== Plasmodium falciparum PF3D7_0525900, non-specific serine/threonine protein kinase ==

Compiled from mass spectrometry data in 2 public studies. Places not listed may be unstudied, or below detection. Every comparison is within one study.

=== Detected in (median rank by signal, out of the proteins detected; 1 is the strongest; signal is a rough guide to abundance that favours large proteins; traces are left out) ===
  stage V gametocytes; rank 1300 of 2300 (1 study)

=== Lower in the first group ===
  DPL deletion vs wild type, day 6 — Plasmodium falciparum IGP2 gametocytes in cultured human red blood cells — 2.3x (n=4)
  DPL deletion vs wild type, day 9 — Plasmodium falciparum IGP2 gametocytes in cultured human red blood cells — 5.1x (n=4)
  DPL deletion vs wild type, day 12 — Plasmodium falciparum IGP2 gametocytes in cultured human red blood cells — 4.1x (n=4)